**Rattus norvegicus Lman2l (Lectin, mannose-binding 2-like)**

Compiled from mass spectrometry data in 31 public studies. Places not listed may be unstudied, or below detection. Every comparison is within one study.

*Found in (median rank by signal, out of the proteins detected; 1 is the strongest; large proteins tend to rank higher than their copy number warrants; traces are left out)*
  nucleus accumbens  #1200 of 5900 (2 studies, 820 to 1500)
  cultured neuronal cells  #2200 of 6300 (1 study)
  RCS cells  #1600 of 3400 (1 study)
  spinal cord  #2300 of 6700 (2 studies, 1300 to 3300)
  Sertoli cells  #1900 of 4400 (1 study)
  neurointermediate lobe of pituitary  #2600 of 7800 (1 study)
  kidney  #2600 of 7600 (2 studies, 2300 to 3000)
  kidney tubules  #2400 of 5900 (1 study)
  prostate  #1900 of 3900 (1 study)
  trigeminal ganglion  #2200 of 4800 (1 study)
  primitive heart tube  #2800 of 7100 (1 study)
  glomerulus  #2600 of 6200 (1 study)
  atrial cardiomyocytes  #2300 of 4400 (1 study)
  INS-1E cells  #3700 of 10000 (1 study)
  heart primordium  #3100 of 7200 (1 study)
  brain  #3000 of 6100 (2 studies, 2200 to 3700)
  liver  #2500 of 4300 (4 studies, 2200 to 3000)
  spermatocytes  #2500 of 4300 (1 study)
  spermatids  #2500 of 4200 (1 study)
  submandibular gland  #2700 of 4700 (1 study)
  hippocampus  #3800 of 8000 (3 studies, 3200 to 4400)
  medial amygdala  #2900 of 4500 (1 study)
  cortical neurons  #3200 of 4700 (1 study)
  heart  #3900 of 6700 (1 study)
  bone marrow mesenchymal stromal cells  #4500 of 7300 (1 study)
  frontal cortex  #4400 of 6700 (1 study)

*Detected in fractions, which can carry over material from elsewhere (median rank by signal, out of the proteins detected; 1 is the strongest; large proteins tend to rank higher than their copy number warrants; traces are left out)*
  INS-1E cells, membranes  #2100 of 9300 (1 study)

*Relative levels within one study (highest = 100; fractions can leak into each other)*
  fractions of INS-1E cells: membranes 100, whole 44, nucleus 27

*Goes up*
  1 day of differentiation vs undifferentiated myoblasts — membrane-enriched fraction of rat L6 myoblast cell line differentiated into myotubes — 1.3x (n=3)
  3 days of differentiation vs undifferentiated myoblasts — membrane-enriched fraction of rat L6 myoblast cell line differentiated into myotubes — 1.7x (n=3)
  7-day myotubes vs undifferentiated myoblasts — membrane-enriched fraction of rat L6 myoblast cell line differentiated into myotubes — 2.1x (n=3)

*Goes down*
  angiotumoroid (tumor cells plus microvascular fragments) vs microvascular fragment spheroid — angiotumoroids of primary rat breast tumor cells co-cultured with adipose-derived microvascular fragments in low-attachment culture vs spheroids of rat adipose-derived microvascular fragments grown in low-attachment culture — 1.6x (n=4)

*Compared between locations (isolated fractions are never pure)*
  membrane fraction vs total lysate — Rattus norvegicus INS-1E cells — 1.8x higher (n=3)
  nucleus vs total lysate — Rattus norvegicus INS-1E cells — 1.8x lower (n=3)